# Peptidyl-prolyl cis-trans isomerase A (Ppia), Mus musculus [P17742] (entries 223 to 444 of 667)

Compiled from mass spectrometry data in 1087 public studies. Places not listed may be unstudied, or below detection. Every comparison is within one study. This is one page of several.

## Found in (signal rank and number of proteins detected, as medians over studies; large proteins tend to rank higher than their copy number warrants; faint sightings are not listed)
retina; no. 44 of 3000 (16 studies, middle half 28 to 110)
lung tumor-derived cells; no. 34 of 1800 (1 study)
Pfa1 embryonic fibroblasts; no. 35 of 1900 (1 study)
preosteoclasts; no. 60 of 5600 (1 study)
liver endothelial cells; no. 53 of 4100 (1 study)
spinal cord macrophages; no. 76 of 8400 (1 study)
mixed forebrain culture; no. 48 of 3300 (1 study)
kidney medullary cells; no. 54 of 4200 (1 study)
neural stem cells; no. 50 of 3600 (4 studies, 10 to 99)
thalamus; no. 60 of 5200 (2 studies, 37 to 84)
podocytes; no. 62 of 5500 (2 studies, 13 to 110)
cecum; no. 55 of 4200 (1 study)
skin; no. 44 of 2600 (4 studies, 11 to 170)
CLU177 cells; no. 55 of 4100 (1 study)
forebrain; no. 59 of 4700 (2 studies, 17 to 100)
hippocampal graft (Homo sapiens with Mus musculus); no. 76 of 7600 (1 study)
inhibitory forebrain neurons; no. 56 of 3800 (1 study)
hippocampal slice culture; no. 39 of 1800 (1 study)
somatosensory cortex; no. 15 of 250 (1 study)
MEF cells; no. 68 of 5100 (1 study)
KPK cells; no. 58 of 3700 (1 study)
primary hepatocytes; no. 68 of 4900 (2 studies, 21 to 110)
mIMCD-3 cells; no. 68 of 5100 (2 studies, 26 to 110)
embryo; no. 72 of 5400 (2 studies, 15 to 130)
ileum; no. 39 of 1600 (3 studies, 21 to 360)
tenocytes; no. 78 of 6200 (1 study)
activated CD4+ T cells; no. 68 of 4600 (2 studies, 49 to 86)
caudate putamen; no. 38 of 1500 (1 study)
submandibular gland; no. 62 of 3900 (1 study)
medial forebrain bundle; no. 39 of 1500 (1 study)
ventral mesencephalon; no. 39 of 1500 (1 study)
nucleus accumbens; no. 42 of 1700 (4 studies, 16 to 66)
naive CD4+ T cells; no. 60 of 3500 (4 studies, 21 to 360)
thoracic aorta; no. 69 of 4400 (2 studies, 11 to 130)
seminal vesicle; no. 25 of 560 (1 study)
germinal vesicle oocytes; no. 65 of 3800 (2 studies, 52 to 78)
lens fiber cells; no. 51 of 2300 (1 study)
prefrontal cortex; no. 87 of 5600 (4 studies, 35 to 150)
blood basophils; no. 71 of 3700 (1 study)
aortic root; no. 58 of 2400 (1 study)
nucleus pulposus; no. 77 of 4300 (1 study)
late 1-cell embryo; no. 86 of 5200 (2 studies, 79 to 93)
late 2-cell embryo; no. 87 of 5200 (2 studies, 78 to 96)
small mesenteric artery; no. 40 of 1100 (1 study)
embryo head; no. 100 of 7400 (1 study)
ileum (Mus musculus with Schistosoma mansoni); no. 40 of 1100 (1 study)
pulmonary artery smooth muscle cells; no. 58 of 2200 (1 study)
hepatocellular carcinoma tumor; no. 41 of 1100 (1 study)
ventral tegmental area; no. 71 of 3200 (1 study)
colon epithelial cells; no. 86 of 4700 (5 studies, 11 to 180)
mini-oocytes; no. 99 of 6000 (1 study)
Th2 cells; no. 110 of 7200 (2 studies, 22 to 190)
kidney cortex; no. 54 of 1700 (2 studies, 45 to 63)
liver; no. 88 of 4300 (99 studies, middle half 46 to 160)
morula; no. 66 of 2400 (4 studies, 48 to 98)
ear dermis; no. 61 of 2000 (1 study)
kidney; no. 96 of 4800 (28 studies, middle half 29 to 130)
full-grown oocytes; no. 80 of 3200 (2 studies, 50 to 110)
metaphase II oocytes; no. 57 of 1600 (1 study)
intestinal dendritic cells; no. 34 of 580 (1 study)
brain interstitial fluid; no. 32 of 510 (1 study)
intestinal epithelial cells; no. 120 of 7300 (1 study)
kidney abscess (Mus musculus with Staphylococcus aureus); no. 65 of 2100 (1 study)
lung endothelial cells; no. 43 of 900 (1 study)
tear fluid; no. 52 of 1300 (2 studies, 29 to 76)
1-cell embryo; no. 66 of 2000 (2 studies, 47 to 84)
naive CD8+ T cells; no. 100 of 4700 (2 studies, 43 to 160)
trachea; no. 53 of 1300 (1 study)
glomerular endothelial cells; no. 95 of 4000 (1 study)
MII oocytes; no. 94 of 3800 (4 studies, 60 to 100)
gonadal white adipose tissue; no. 51 of 1000 (1 study)
abscess interface (Mus musculus with Staphylococcus aureus); no. 76 of 2200 (1 study)
cerebral microvessels; no. 78 of 2300 (1 study)
cornea (Mus musculus with Homo sapiens); no. 47 of 830 (1 study)
oocytes; no. 74 of 2000 (7 studies, 10 to 100)
cone photoreceptors; no. 55 of 1100 (1 study)
2-cell embryo; no. 72 of 1800 (2 studies, 46 to 99)
small intestine epithelium; no. 110 of 4200 (2 studies, 65 to 160)
bronchoalveolar lavage fluid; no. 56 of 1100 (3 studies, 44 to 140)
hepatocytes; no. 110 of 3900 (5 studies, 32 to 300)
brown adipose tissue; no. 110 of 3800 (12 studies, middle half 86 to 150)
pancreas; no. 76 of 1800 (6 studies, 28 to 260)
rectus femoris muscle; no. 94 of 2700 (1 study)
J774A.1 cells (Mus musculus with Mycobacterium smegmatis); no. 38 of 430 (1 study)
cortical projection neurons; no. 70 of 1400 (1 study)
right atrium; no. 150 of 5500 (2 studies, 140 to 150)
8-cell embryo; no. 90 of 1900 (4 studies, 50 to 98)
left atrium; no. 150 of 5300 (2 studies, 140 to 160)
skeletal muscle endothelial cells; no. 59 of 810 (1 study)
lymph node fibroblastic reticular cells; no. 110 of 2800 (1 study)
mesangial cells; no. 120 of 3500 (1 study)
4-cell embryo; no. 88 of 1700 (4 studies, 56 to 94)
back skin dermis; no. 96 of 1900 (1 study)
rod photoreceptors; no. 73 of 1100 (1 study)
cornea; no. 72 of 1000 (2 studies, 43 to 100)
gastric epithelial cells; no. 150 of 4400 (1 study)
kidney tubules; no. 180 of 6100 (2 studies, 160 to 200)
alveolar type 2 cells; no. 150 of 3700 (1 study)
KP-1 cells; no. 150 of 3600 (1 study)
saliva; no. 130 of 2700 (1 study)
heart endothelial cells; no. 70 of 820 (1 study)
flexor digitorum brevis muscle; no. 100 of 1700 (1 study)
PMJ2-R cells; no. 48 of 370 (1 study)
embryonic heart ventricle; no. 57 of 500 (1 study)
left ventricle; no. 180 of 4600 (7 studies, 150 to 210)
MC3T3 cells; no. 58 of 480 (1 study)
aortic arch; no. 110 of 1700 (3 studies, 80 to 120)
bone marrow inflammatory monocytes; no. 220 of 6700 (1 study)
liver-recruited macrophages; no. 190 of 4600 (1 study)
lacrimal gland; no. 110 of 1500 (1 study)
humerus; no. 44 of 240 (1 study)
skeletal muscle; no. 160 of 3000 (18 studies, middle half 120 to 210)
dorsal root ganglion macrophages; no. 130 of 1900 (1 study)
right ventricle; no. 200 of 4800 (4 studies, 150 to 210)
muscle-tendon junction; no. 170 of 3400 (1 study)
periodontal ligament; no. 68 of 500 (1 study)
tendon; no. 170 of 3000 (2 studies, 150 to 180)
extensor digitorum longus muscle; no. 190 of 3400 (2 studies, 170 to 200)
amniotic fluid; no. 75 of 530 (1 study)
middle cerebral artery; no. 110 of 1100 (1 study)
soleus muscle; no. 190 of 3500 (8 studies, middle half 180 to 220)
bone marrow myeloid cells; no. 57 of 300 (1 study)
heart; no. 200 of 3300 (39 studies, middle half 140 to 240)
reticulocytes; no. 160 of 2000 (1 study)
gastrocnemius muscle; no. 170 of 2300 (8 studies, middle half 140 to 270)
myeloid-derived suppressor cells; no. 68 of 340 (1 study)
carotid artery; no. 65 of 300 (1 study)
sperm; no. 250 of 4200 (3 studies, 140 to 300)
distal colon; no. 300 of 6000 (1 study)
quadriceps muscle; no. 230 of 3100 (3 studies, 180 to 300)
diaphragm; no. 340 of 6100 (1 study)
forebrain excitatory neurons; no. 300 of 4700 (1 study)
proximal colon; no. 340 of 5900 (1 study)
muscle; no. 210 of 2200 (2 studies, 180 to 230)
type II pneumocytes; no. 190 of 1600 (1 study)
cerebrospinal fluid; no. 120 of 710 (7 studies, 61 to 230)
heart left ventricle; no. 240 of 2500 (8 studies, middle half 210 to 300)
urinary catheter (Mus musculus with Enterococcus faecalis); no. 55 of 140 (1 study)
TtT/GF cells; no. 220 of 2000 (1 study)
colon epithelium (Mus musculus with Citrobacter rodentium); no. 400 of 6300 (1 study)
heart infarct border zone; no. 270 of 2900 (1 study)
cardiac endothelial cells; no. 240 of 2100 (1 study)
tibialis anterior muscle; no. 230 of 1900 (4 studies, 87 to 370)
synovial fluid; no. 240 of 2000 (1 study)
pancreatic ductal adenocarcinoma xenograft (Homo sapiens with Mus musculus); no. 290 of 2800 (1 study)
blood plasma (Mus musculus with Candida albicans); no. 130 of 450 (1 study)
kidney (Mus musculus with Mouse kidney parvovirus); no. 290 of 2100 (1 study)
cardiomyocytes; no. 260 of 1600 (4 studies, 180 to 330)
ascites; no. 250 of 1500 (2 studies, 250 to 260)
urine; no. 160 of 620 (4 studies, 52 to 210)
oral lavage; no. 99 of 200 (1 study)
triceps brachii muscle; no. 330 of 2000 (1 study)
intestinal crypts; no. 490 of 3800 (2 studies, 47 to 930)
peritoneal fluid; no. 110 of 160 (1 study)
blood plasma; no. 230 of 630 (14 studies, middle half 180 to 290)
dendritic cells; no. 220 of 560 (1 study)
skeletal muscle fibers; no. 420 of 1700 (2 studies, 170 to 680)
cecal submucosal edema; no. 480 of 2100 (1 study)
blood serum; no. 320 of 840 (3 studies, 250 to 320)
feces (microbial community with Mus musculus); no. 260 of 530 (2 studies, 180 to 340)
efferent mesenteric lymph; no. 220 of 350 (1 study)
MH22a cells; no. 1100 of 6300 (1 study)
intestinal crypt (Paneth cell-enriched); no. 450 of 1000 (1 study)
intestinal smooth muscle; no. 540 of 960 (1 study)
cecal contents (microbial community with Mus musculus); no. 800 of 1800 (1 study)
intestinal villus; no. 660 of 1000 (1 study)
mammary xenograft tumor (Homo sapiens with Mus musculus); no. 3000 of 8100 (1 study)
bloodstream-form parasites (Trypanosoma brucei brucei with Mus musculus); no. 3400 of 5300 (1 study)

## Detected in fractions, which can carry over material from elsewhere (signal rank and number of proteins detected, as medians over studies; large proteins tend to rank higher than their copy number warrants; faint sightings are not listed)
C2C12 cells, cytoplasm; no. 1 of 6900 (1 study)
cortical neuron neurites, neurites; no. 1 of 4500 (1 study)
cortical neuron soma, soma; no. 2 of 5800 (1 study)
brain microvessels, microvascular fragments; no. 6 of 9100 (1 study)
MC38 cells, culture medium; no. 3 of 1800 (1 study)
cortical cultures, culture medium (Mus musculus with Human alphaherpesvirus 1); no. 4 of 2600 (1 study)
fibroblasts, culture medium; no. 4 of 1900 (2 studies, 2 to 6)
iKras PDAC cells, OOPS organic phase; no. 5 of 2600 (1 study)
Tm1 cells, culture medium; no. 3 of 940 (1 study)
cancer-associated fibroblasts, culture medium; no. 6 of 3400 (1 study)
mesothelial cells, cytosol; no. 7 of 4200 (1 study)
small intestinal epithelial cells, cytosol; no. 9 of 4900 (1 study)
bone marrow, cytoplasm; no. 11 of 7300 (1 study)
hepatic stellate cells, cytosol; no. 8 of 3100 (1 study)
bone marrow, membranes; no. 14 of 8500 (1 study)
Engelbreth-Holm-Swarm sarcoma, extracellular matrix; no. 7 of 1600 (1 study)
embryonic stem cells, cytosol; no. 10 of 3300 (1 study)
bone marrow neutrophils, neutrophil extracellular traps (Mus musculus with SFTS virus); no. 12 of 4200 (1 study)
cortical cultures, culture medium; no. 10 of 2500 (1 study)
dental epithelium, nucleus; no. 9 of 2000 (1 study)
bone marrow-derived macrophages, culture medium; no. 7 of 1200 (1 study)
MIN6 cells, culture medium; no. 7 of 1100 (1 study)
gonadal white adipocytes, culture medium; no. 18 of 6900 (1 study)
mesothelial cells, membranes; no. 17 of 6000 (1 study)
Neuro-2a cells, soluble fraction; no. 8 of 1300 (1 study)
Melan-a cells, culture medium; no. 7 of 850 (1 study)
hepatocytes, culture medium; no. 9 of 1400 (1 study)
embryonic fibroblasts, culture medium; no. 12 of 2300 (2 studies, 5 to 19)
bone marrow neutrophils, neutrophil extracellular traps; no. 19 of 4600 (1 study)
cytotoxic T cells, culture medium; no. 9 of 1000 (1 study)
stem cells, chromatin; no. 20 of 4300 (1 study)
pancreatic cancer cells, culture medium; no. 18 of 2800 (1 study)
9091 pancreatic cancer cells, culture medium; no. 19 of 2700 (1 study)
hippocampus, soluble fraction; no. 14 of 1500 (1 study)
early differentiated embryonic stem cells, chromatin; no. 24 of 4200 (1 study)
cortical neurons, axons; no. 13 of 1100 (1 study)
hippocampus, cytosol; no. 35 of 7800 (1 study)
bone marrow c-Kit+ cells, culture medium; no. 13 of 1000 (1 study)
brain endothelial cells, extracellular vesicles; no. 29 of 4900 (1 study)
cerebral cortex, cytosol; no. 38 of 8200 (1 study)
inferior colliculus, synaptosome-enriched P2 fraction; no. 29 of 4700 (1 study)
frontal cortex, synaptosomes; no. 25 of 3000 (1 study)
epiblast stem cells, chromatin; no. 30 of 4000 (1 study)
brain endothelial cells, culture medium; no. 22 of 2000 (1 study)
mast cells, secretome; no. 9 of 340 (1 study)
embryonic stem cells, nuclear extract; no. 28 of 3200 (2 studies, 19 to 38)
brain, peptide fraction (molecular weight cut-off filtrate); no. 14 of 630 (1 study)
MH-S cells, extracellular vesicles; no. 37 of 4300 (1 study)
cerebellar neurons, axons; no. 20 of 1100 (1 study)
embryonic fibroblasts, cytoplasm; no. 27 of 2000 (1 study)
iKras PDAC cells, RNA-bound proteins (OOPS interface); no. 30 of 2200 (1 study)
cultured cancer cell lines, extracellular vesicles; no. 24 of 1400 (1 study)
astrocytes, culture medium; no. 38 of 3400 (1 study)
bone marrow-derived macrophages, extracellular vesicles; no. 19 of 830 (1 study)